== A0A147BGZ2 Putative deoxyribonuclease ii, Ixodes ricinus ==

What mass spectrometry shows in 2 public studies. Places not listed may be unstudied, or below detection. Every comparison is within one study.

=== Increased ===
* 3 days of feeding vs unfed [midgut of adult female Ixodes ricinus ticks]: quantified only in 3 days fed (n=3)
* 5 days of feeding vs unfed [midgut of adult female Ixodes ricinus ticks]: quantified only in 5 days fed (n=3)
* 4 days after detachment vs unfed [midgut of adult female Ixodes ricinus ticks]: quantified only in 4 days after detach (n=3)
* 6 days after detachment vs unfed [midgut of adult female Ixodes ricinus ticks]: quantified only in 6 days after detach (n=3)
* 11 days after detachment vs unfed [midgut of adult female Ixodes ricinus ticks]: quantified only in 11 days after detach (n=3)

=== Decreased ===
* blood feeding vs serum feeding [midgut of Ixodes ricinus nymphs]: quantified only in serum-fed (n=3)